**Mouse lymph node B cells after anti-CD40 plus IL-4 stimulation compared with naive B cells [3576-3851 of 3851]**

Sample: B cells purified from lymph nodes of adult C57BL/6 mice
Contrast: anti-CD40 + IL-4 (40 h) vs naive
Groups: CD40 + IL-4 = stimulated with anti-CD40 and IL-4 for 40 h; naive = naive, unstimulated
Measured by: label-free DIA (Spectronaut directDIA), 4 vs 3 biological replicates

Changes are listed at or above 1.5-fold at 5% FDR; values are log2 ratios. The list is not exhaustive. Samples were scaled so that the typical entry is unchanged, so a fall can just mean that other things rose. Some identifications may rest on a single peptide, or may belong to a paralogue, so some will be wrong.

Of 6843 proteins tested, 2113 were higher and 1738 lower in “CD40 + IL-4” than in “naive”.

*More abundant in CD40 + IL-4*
gene	protein_name	log2_fold_change	consistent_replicates
Znf687	Zinc finger protein 687	+0.7	4/4
Otud6b	Deubiquitinase OTUD6B	+0.7	4/4
P4hb	Protein disulfide-isomerase	+0.7	4/4
Nup98	Nuclear pore complex protein Nup98-Nup96	+0.7	4/4
Abcc4	ATP-binding cassette sub-family C member 4	+0.7	4/4
Adat2	tRNA-specific adenosine deaminase 2	+0.7	4/4
Eif3c	Eukaryotic translation initiation factor 3 subunit C	+0.7	4/4
Trub1	Pseudouridylate synthase TRUB1	+0.7	4/4
Ift22	Intraflagellar transport protein 22 homolog	+0.7	4/4
Timm50	Mitochondrial import inner membrane translocase subunit TIM50	+0.7	4/4
Dnaja1	DnaJ homolog subfamily A member 1	+0.7	4/4
Mrpl1	Large ribosomal subunit protein uL1m	+0.7	4/4
Rusc1	AP-4 complex accessory subunit RUSC1	+0.7	4/4
Cct5	T-complex protein 1 subunit epsilon	+0.7	4/4
Hira	Protein HIRA	+0.7	4/4
Ergic1	Endoplasmic reticulum-Golgi intermediate compartment protein 1	+0.7	4/4
Uap1	UDP-N-acetylhexosamine pyrophosphorylase	+0.7	4/4
Lrrc8c	Volume-regulated anion channel subunit LRRC8C	+0.7	4/4
Ywhag	14-3-3 protein gamma	+0.7	4/4
Degs1	Sphingolipid delta(4)-desaturase DES1	+0.7	4/4
Mrpl21	Large ribosomal subunit protein bL21m	+0.7	4/4
Jpt1	Jupiter microtubule associated homolog 1	+0.7	4/4
Urb2	E9Q7URB2 ribosome biogenesis 2 homolog (S. cerevisiae)	+0.7	4/4
Ncl	Nucleolin	+0.7	4/4
Nup35	Nucleoporin NUP35	+0.7	4/4
Nup188	Nucleoporin NUP188	+0.7	4/4
Fam136a	Protein FAM136A	+0.7	4/4
Rpl24	Large ribosomal subunit protein eL24	+0.7	4/4
Cox20	Cytochrome c oxidase assembly protein COX20, mitochondrial	+0.7	4/4
Asb3	Ankyrin repeat and SOCS box protein 3	+0.7	4/4
Utp18	U3 small nucleolar RNA-associated protein 18 homolog	+0.7	4/4
Aldh1b1	Aldehyde dehydrogenase X, mitochondrial	+0.7	4/4
Daglb	Diacylglycerol lipase-beta	+0.7	4/4
Eloa	Elongin-A	+0.7	4/4
Cct6a	T-complex protein 1 subunit zeta	+0.7	4/4
Ciao1	Probable cytosolic iron-sulfur protein assembly protein CIAO1	+0.7	4/4
Ccdc174	Coiled-coil domain-containing protein 174	+0.7	4/4
Rps7	Small ribosomal subunit protein eS7	+0.7	4/4
Aasdhppt	L-aminoadipate-semialdehyde dehydrogenase-phosphopantetheinyl transferase	+0.7	4/4
Hspd1	60 kDa heat shock protein, mitochondrial	+0.7	4/4
Stx18	Syntaxin-18	+0.7	4/4
Ptma	Prothymosin alpha	+0.7	4/4
Stt3a	Dolichyl-diphosphooligosaccharide--protein glycosyltransferase subunit STT3A	+0.7	4/4
Dlg1	Disks large homolog 1	+0.7	4/4
Nub1	NEDD8 ultimate buster 1	+0.7	4/4
Tent4b	Terminal nucleotidyltransferase 4B	+0.7	4/4
Mia2	Melanoma inhibitory activity protein 2	+0.7	4/4
Gbp3	Guanylate-binding protein 3	+0.7	4/4
Zfc3h1	B2Zinc finger, C3H1-type containing	+0.7	4/4
Itgb1bp1	Integrin beta-1-binding protein 1	+0.7	4/4
Gmds	GDP-mannose 4,6 dehydratase	+0.7	4/4
Snx8	Sorting nexin-8	+0.7	4/4
Dnaja2	DnaJ homolog subfamily A member 2	+0.7	4/4
Cct2	T-complex protein 1 subunit beta	+0.7	4/4
Mydgf	Myeloid-derived growth factor	+0.7	4/4
Las1l	Ribosomal biogenesis protein LAS1L	+0.7	4/4
Acsf3	Malonate--CoA ligase ACSF3, mitochondrial	+0.7	4/4
Atp5f1c	ATP synthase F(1) complex subunit gamma, mitochondrial	+0.7	4/4
Emc8	ER membrane protein complex subunit 8	+0.7	4/4
Phf6	PHD finger protein 6	+0.7	4/4
Usp15	Ubiquitin carboxyl-terminal hydrolase 15	+0.7	4/4
Nup133	Nuclear pore complex protein Nup133	+0.7	4/4
Fam118b	Protein FAM118B	+0.7	4/4
Serinc3	Serine incorporator 3	+0.7	4/4
Mzb1	Marginal zone B- and B1-cell-specific protein	+0.7	4/4
Ythdc2	3'-5' RNA helicase YTHDC2	+0.7	4/4
Mrpl16	Large ribosomal subunit protein uL16m	+0.7	4/4
Map7d1	MAP7 domain-containing protein 1	+0.7	4/4
Yif1b	Protein YIF1B	+0.7	4/4
Eef1a2	Elongation factor 1-alpha 2	+0.7	4/4
Tbcb	Tubulin-folding cofactor B	+0.7	4/4
Pld3	5'-3' exonuclease PLD3	+0.7	4/4
Ttyh3	Protein tweety homolog 3	+0.7	4/4
Ighm	Immunoglobulin heavy constant mu	+0.7	4/4
Ehbp1l1	EH domain-binding protein 1-like protein 1	+0.7	4/4
Rpl9	Large ribosomal subunit protein uL6	+0.7	4/4
Gcn1	Stalled ribosome sensor GCN1	+0.7	4/4
Sec11c	Signal peptidase complex catalytic subunit SEC11C	+0.7	4/4
R3hcc1l	Coiled-coil domain-containing protein R3HCC1L	+0.7	4/4
B3galt6	Beta-1,3-galactosyltransferase 6	+0.7	4/4
Ada	Adenosine deaminase	+0.7	4/4
Cnep1r1	Nuclear envelope phosphatase-regulatory subunit 1	+0.7	4/4
Auh	Methylglutaconyl-CoA hydratase, mitochondrial	+0.7	4/4
Vma22	Vacuolar ATPase assembly protein VMA22	+0.7	4/4
Unc93b1	Protein unc-93 homolog B1	+0.7	4/4
Slc35e1	Solute carrier family 35 member E1	+0.7	4/4
Nemf	Ribosome quality control complex subunit NEMF	+0.7	4/4
Hmgn2	Non-histone chromosomal protein HMG-17	+0.7	4/4
Hdac6	Protein deacetylase HDAC6	+0.7	4/4
Psmd10	26S proteasome non-ATPase regulatory subunit 10	+0.6	4/4
Khdc4	KH homology domain-containing protein 4	+0.6	4/4
Ikzf1	DNA-binding protein Ikaros	+0.6	4/4
Mycbp2	E3 ubiquitin-protein ligase MYCBP2	+0.6	4/4
Ubr7	Putative E3 ubiquitin-protein ligase UBR7	+0.6	4/4
Ckap5	Cytoskeleton-associated protein 5	+0.6	4/4
Hgh1	Protein HGH1 homolog	+0.6	4/4
Naca	Nascent polypeptide-associated complex subunit alpha, muscle-specific form	+0.6	4/4
Top3b	DNA topoisomerase 3-beta-1	+0.6	4/4
Cnpy3	Protein canopy homolog 3	+0.6	4/4
Med6	Mediator of RNA polymerase II transcription subunit 6	+0.6	4/4
Ppp4r2	Serine/threonine-protein phosphatase 4 regulatory subunit 2	+0.6	4/4
mt-Co3	Cytochrome c oxidase subunit 3	+0.6	4/4
Ide	Insulin-degrading enzyme	+0.6	4/4
Jpt2	Jupiter microtubule associated homolog 2	+0.6	4/4
Riox1	Ribosomal oxygenase 1	+0.6	4/4
Timm22	Mitochondrial import inner membrane translocase subunit Tim22	+0.6	4/4
Rpl10a	Large ribosomal subunit protein uL1	+0.6	4/4
Xpo5	Exportin-5	+0.6	4/4
Q922M7	Ashwin	+0.6	4/4
Ak2	Adenylate kinase 2, mitochondrial	+0.6	4/4
Il4r	Interleukin-4 receptor subunit alpha	+0.6	4/4
Utp25	U3 small nucleolar RNA-associated protein 25 homolog	+0.6	4/4
Pop4	Ribonuclease P protein subunit p29	+0.6	4/4
Tmem131l	Transmembrane protein 131-like	+0.6	4/4
Txndc5	Thioredoxin domain-containing protein 5	+0.6	4/4
Snapc4	snRNA-activating protein complex subunit 4	+0.6	4/4
Ahsa1	Activator of 90 kDa heat shock protein ATPase homolog 1	+0.6	4/4
Man2b2	Epididymis-specific alpha-mannosidase	+0.6	4/4
Mrpl9	Large ribosomal subunit protein bL9m	+0.6	4/4
Carhsp1	Calcium-regulated heat stable protein 1	+0.6	4/4
Stoml2	Stomatin-like protein 2, mitochondrial	+0.6	4/4
Pnisr	Arginine/serine-rich protein PNISR	+0.6	4/4
Tnpo3	Transportin-3	+0.6	4/4
Slmap	Sarcolemmal membrane-associated protein	+0.6	4/4
Suv39h1	Histone-lysine N-methyltransferase SUV39H1	+0.6	4/4
Pitpnb	Phosphatidylinositol transfer protein beta isoform	+0.6	4/4
Naa35	N-alpha-acetyltransferase 35, NatC auxiliary subunit	+0.6	4/4
Secisbp2l	Selenocysteine insertion sequence-binding protein 2-like	+0.6	4/4
Lclat1	Lysocardiolipin acyltransferase 1	+0.6	4/4
Tefm	Transcription elongation factor, mitochondrial	+0.6	4/4
Pus7	Pseudouridylate synthase 7 homolog	+0.6	4/4
Q3U6N9	UPF0488 protein C8orf33 homolog	+0.6	4/4
Eif4g3	Eukaryotic translation initiation factor 4 gamma 3	+0.6	4/4
Dnajb11	DnaJ homolog subfamily B member 11	+0.6	4/4
Zc3hav1	Zinc finger CCCH-type antiviral protein 1	+0.6	4/4
Ubac1	Ubiquitin-associated domain-containing protein 1	+0.6	4/4
Tsen2	tRNA-splicing endonuclease subunit Sen2	+0.6	4/4
Rps25	Small ribosomal subunit protein eS25	+0.6	4/4
Stip1	Stress-induced-phosphoprotein 1	+0.6	4/4
Cetn3	Centrin-3	+0.6	4/4
Cog3	Conserved oligomeric Golgi complex subunit 3	+0.6	4/4
Gtpbp6	Putative GTP-binding protein 6	+0.6	4/4
Ibtk	Inhibitor of Bruton tyrosine kinase	+0.6	4/4
Zfr	Zinc finger RNA-binding protein	+0.6	4/4
Lamp2	Lysosome-associated membrane glycoprotein 2	+0.6	4/4
Aftph	Aftiphilin	+0.6	4/4
Tcp1	T-complex protein 1 subunit alpha	+0.6	4/4
Baz1a	Bromodomain adjacent to zinc finger domain protein 1A	+0.6	4/4
Rnaseh2b	Ribonuclease H2 subunit B	+0.6	4/4
Ubqln4	Ubiquilin-4	+0.6	4/4
Lck	Proto-oncogene tyrosine-protein kinase LCK	+0.6	4/4
Ep300	Histone acetyltransferase p300	+0.6	4/4
Pcmtd2	Protein-L-isoaspartate O-methyltransferase domain-containing protein 2	+0.6	4/4
Fchsd2	F-BAR and double SH3 domains protein 2	+0.6	4/4
Hspa8	Heat shock cognate 71 kDa protein	+0.6	4/4
Por	NADPH--cytochrome P450 reductase	+0.6	4/4
Oat	Ornithine aminotransferase, mitochondrial	+0.6	4/4
Tmed2	Transmembrane emp24 domain-containing protein 2	+0.6	4/4
Drg1	Developmentally-regulated GTP-binding protein 1	+0.6	4/4
Rabl6	Rab-like protein 6	+0.6	4/4
Ass1	Argininosuccinate synthase	+0.6	4/4
Khdrbs1	KH domain-containing, RNA-binding, signal transduction-associated protein 1	+0.6	4/4
Ppp1r10	Serine/threonine-protein phosphatase 1 regulatory subunit 10	+0.6	4/4
Mvb12a	Multivesicular body subunit 12A	+0.6	4/4
Mrpl15	Large ribosomal subunit protein uL15m	+0.6	4/4
Pin1	Peptidyl-prolyl cis-trans isomerase NIMA-interacting 1	+0.6	4/4
Ppfia1	B2Ppfia1 protein	+0.6	4/4
Hspa1l	Heat shock 70 kDa protein 1-like	+0.6	4/4
Ugdh	UDP-glucose 6-dehydrogenase	+0.6	4/4
Emc7	Endoplasmic reticulum membrane protein complex subunit 7	+0.6	4/4
Dcaf8	DDB1- and CUL4-associated factor 8	+0.6	4/4
Plp2	Proteolipid protein 2	+0.6	4/4
Nle1	Notchless protein homolog 1	+0.6	4/4
Mcrip1	Mapk-regulated corepressor-interacting protein 1	+0.6	4/4
Spast	Spastin	+0.6	4/4
Slc29a3	Equilibrative nucleoside transporter 3	+0.6	3/3
Wac	WW domain-containing adapter protein with coiled-coil	+0.6	4/4
Triobp	TRIO and F-actin-binding protein	+0.6	4/4
Wdr90	WD repeat-containing protein 90	+0.6	4/4
Zc3h15	Zinc finger CCCH domain-containing protein 15	+0.6	4/4
Nup205	B9Nucleoporin 205	+0.6	4/4
Sec62	Translocation protein SEC62	+0.6	4/4
Vbp1	Prefoldin subunit 3	+0.6	4/4
Zcchc4	rRNA N(6)-adenosine-methyltransferase ZCCHC4	+0.6	4/4
H2-DMa	Class II histocompatibility antigen, M alpha chain	+0.6	4/4
Ubxn1	UBX domain-containing protein 1	+0.6	4/4
Wdr46	WD repeat-containing protein 46	+0.6	4/4
Eif3d	Eukaryotic translation initiation factor 3 subunit D	+0.6	4/4
Hdac8	Histone deacetylase 8	+0.6	4/4
Svbp	Small vasohibin-binding protein	+0.6	4/4
Serhl	Serine hydrolase-like protein	+0.6	4/4
Impdh1	Inosine-5'-monophosphate dehydrogenase 1	+0.6	4/4
Rnf123	E3 ubiquitin-protein ligase RNF123	+0.6	4/4
Ilrun	Protein ILRUN	+0.6	4/4

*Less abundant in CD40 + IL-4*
gene	name	log2_fold_change	consistent_replicates
Cpne3	Copine-3	-0.6	4/4
Ppwd1	Peptidylprolyl isomerase domain and WD repeat-containing protein 1	-0.6	4/4
Ccar1	Cell division cycle and apoptosis regulator protein 1	-0.6	4/4
Prpf39	Pre-mRNA-processing factor 39	-0.6	4/4
Vps45	Vacuolar protein sorting-associated protein 45	-0.6	4/4
Coq6	Ubiquinone biosynthesis monooxygenase COQ6, mitochondrial	-0.6	4/4
Akap10	A-kinase anchor protein 10, mitochondrial	-0.6	4/4
Fgfr1op2	FGFR1 oncogene partner 2 homolog	-0.6	4/4
Rab2a	Ras-related protein Rab-2A	-0.6	4/4
Aip	AH receptor-interacting protein	-0.6	4/4
Prdx2	Peroxiredoxin-2	-0.6	4/4
Opa3	Optic atrophy 3 protein homolog	-0.6	4/4
Letm1	Mitochondrial proton/calcium exchanger protein	-0.6	4/4
Wipi2	WD repeat domain phosphoinositide-interacting protein 2	-0.6	4/4
Aldh9a1	4-trimethylaminobutyraldehyde dehydrogenase	-0.6	4/4
Tnk2	Activated CDC42 kinase 1	-0.6	4/4
Smu1	WD40 repeat-containing protein SMU1	-0.6	4/4
Bcl7b	B-cell CLL/lymphoma 7 protein family member B	-0.6	4/4
Dazap1	DAZ-associated protein 1	-0.6	4/4
Jak3	Tyrosine-protein kinase JAK3	-0.6	4/4
Adprh	ADP-ribosylhydrolase ARH1	-0.6	4/4
Sin3a	Paired amphipathic helix protein Sin3a	-0.6	4/4
Eps15l1	Epidermal growth factor receptor substrate 15-like 1	-0.6	4/4
Cdc5l	Cell division cycle 5-like protein	-0.6	4/4
Polr2a	DNA-directed RNA polymerase II subunit RPB1	-0.6	4/4
Strbp	Spermatid perinuclear RNA-binding protein	-0.6	4/4
Ramac	RNA guanine-N7 methyltransferase activating subunit	-0.6	4/4
Gabpa	GA-binding protein alpha chain	-0.6	4/4
Mtm1	Myotubularin	-0.6	4/4
Bcl10	B-cell lymphoma/leukemia 10	-0.6	4/4
Ilf2	Interleukin enhancer-binding factor 2	-0.6	4/4
Cpsf6	Cleavage and polyadenylation specificity factor subunit 6	-0.6	4/4
Pan2	PAN2-PAN3 deadenylation complex catalytic subunit Pan2	-0.6	4/4
B4galnt1	Beta-1,4 N-acetylgalactosaminyltransferase 1	-0.6	4/4
Tln2	Talin-2	-0.6	3/3
Tmem254	Transmembrane protein 254	-0.6	4/4
Snrpd3	Small nuclear ribonucleoprotein Sm D3	-0.6	4/4
Sike1	Suppressor of IKBKE 1	-0.6	4/4
Grhpr	Glyoxylate reductase/hydroxypyruvate reductase	-0.6	4/4
Map2k3	Dual specificity mitogen-activated protein kinase kinase 3	-0.6	4/4
Wdr44	WD repeat-containing protein 44	-0.6	4/4
Aldh3b1	Aldehyde dehydrogenase family 3 member B1	-0.6	4/4
Pds5a	Sister chromatid cohesion protein PDS5 homolog A	-0.6	4/4
Actn4	Alpha-actinin-4	-0.6	4/4
Uros	Uroporphyrinogen-III synthase	-0.6	4/4
L2hgdh	L-2-hydroxyglutarate dehydrogenase, mitochondrial	-0.6	4/4
P01670	Ig kappa chain V-III region PC 6684	-0.6	4/4
Rab2b	Ras-related protein Rab-2B	-0.6	4/4
H2-Eb1	H-2 class II histocompatibility antigen, E-B beta chain	-0.6	4/4
Cd79a	B-cell antigen receptor complex-associated protein alpha chain	-0.6	4/4
Acta2	Actin, aortic smooth muscle	-0.6	4/4
Snrpb	Small nuclear ribonucleoprotein-associated protein B	-0.6	4/4
P04945	Ig kappa chain V-VI region NQ2-6.1	-0.6	4/4
Picalm	Phosphatidylinositol-binding clathrin assembly protein	-0.6	4/4
Gfus	GDP-L-fucose synthase	-0.6	4/4
Ntpcr	Cancer-related nucleoside-triphosphatase homolog	-0.6	4/4
Lin9	Protein lin-9 homolog	-0.6	4/4
Ddx17	Probable ATP-dependent RNA helicase DDX17	-0.6	4/4
Dcaf11	DDB1- and CUL4-associated factor 11	-0.6	4/4
Esd	S-formylglutathione hydrolase	-0.6	4/4
Gmip	GEM-interacting protein	-0.6	4/4
Commd10	COMM domain-containing protein 10	-0.6	4/4
Trappc2	Trafficking protein particle complex subunit 2	-0.6	4/4
Nif3l1	NIF3-like protein 1	-0.6	4/4
Bcs1l	Mitochondrial chaperone BCS1	-0.6	4/4
Ap1g1	AP-1 complex subunit gamma-1	-0.6	4/4
Nudt3	Diphosphoinositol polyphosphate phosphohydrolase 1	-0.6	4/4
Ilkap	Integrin-linked kinase-associated serine/threonine phosphatase 2C	-0.6	4/4
Nsmce4a	G3Non-structural maintenance of chromosomes element 4	-0.6	4/4
Strip1	Striatin-interacting protein 1	-0.6	4/4
Arfip1	Arfaptin-1	-0.6	4/4
Mavs	Mitochondrial antiviral-signaling protein	-0.6	4/4
Icmt	Protein-S-isoprenylcysteine O-methyltransferase	-0.6	4/4
Ttc5	Tetratricopeptide repeat protein 5	-0.6	4/4
Snu13	NHP2-like protein 1	-0.6	4/4
Snrpc	U1 small nuclear ribonucleoprotein C	-0.6	4/4
Trappc6b	Trafficking protein particle complex subunit 6B	-0.6	4/4
Snx15	Sorting nexin-15	-0.6	4/4
Nsmaf	Protein FAN	-0.6	4/4
Hscb	Iron-sulfur cluster co-chaperone protein HscB	-0.6	4/4
Abraxas2	BRISC complex subunit Abraxas 2	-0.6	4/4
Cggbp1	CGG triplet repeat-binding protein 1	-0.6	4/4